bkdB – Lipoamide acyltransferase component of branched-chain alpha-keto acid dehydrogenase complex in Pseudomonas aeruginosa

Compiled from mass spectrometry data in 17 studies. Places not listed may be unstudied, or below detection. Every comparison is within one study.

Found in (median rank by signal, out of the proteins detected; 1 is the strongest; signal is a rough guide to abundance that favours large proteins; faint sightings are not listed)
cultured cells; rank 330 of 2700 (14 studies, middle half 170 to 530)
pellicle biofilm; rank 490 of 1800 (1 study)
cultured cells (Pseudomonas aeruginosa with Pseudomonas phage phiKZ); rank 640 of 3000 (2 studies, 620 to 660)
cultured cells (Pseudomonas aeruginosa with Pseudomonas phage WCHPA-P1); rank 1200 of 3400 (1 study)
intracellular in epithelial cells (Pseudomonas aeruginosa with Homo sapiens); rank 2100 of 4200 (1 study)

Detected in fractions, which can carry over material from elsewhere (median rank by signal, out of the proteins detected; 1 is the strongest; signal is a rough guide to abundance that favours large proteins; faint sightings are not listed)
cultured cells, membranes; rank 370 of 3600 (1 study)

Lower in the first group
nutrient-replete growth vs 48 h nitrogen starvation, in Pseudomonas aeruginosa UCBPP-PA14 cells in MOPS minimal medium: 21× (n=4)